## PLEOSDRAFT_1088565 (60S ribosomal protein L13) in Pleurotus ostreatus

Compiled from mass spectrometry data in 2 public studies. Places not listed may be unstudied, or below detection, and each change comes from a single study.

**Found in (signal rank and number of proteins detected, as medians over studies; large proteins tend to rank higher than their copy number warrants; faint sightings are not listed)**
• cultured cells: no. 44 of 3500 (2 studies, 27 to 62)

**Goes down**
• Pleurotus ostreatus mycelium grown in submerged culture | xylose only vs glucose only as carbon source | 3.2× (n=2)
• Pleurotus ostreatus mycelium grown in submerged culture | 70% glucose/30% xylose vs glucose only as carbon source | 2× (n=2)
• Pleurotus ostreatus mycelium grown in submerged culture | 30% glucose/70% xylose vs glucose only as carbon source | 2.7× (n=2)